== N-trans-Sinapoyltyramine ==

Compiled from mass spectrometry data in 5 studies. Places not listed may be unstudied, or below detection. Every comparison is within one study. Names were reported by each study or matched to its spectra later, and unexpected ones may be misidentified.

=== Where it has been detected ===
- plant tissue (Laurus nobilis) — 1 study
- leaf (Piper) — 1 study
- plant extract (Piper arboreum) — 1 study
- plant extract (Piper nigrum) — 1 study
- fruit core (Solanum lycopersicum) — 1 study
- tuber skin (Solanum tuberosum with Colletotrichum coccodes) — 1 study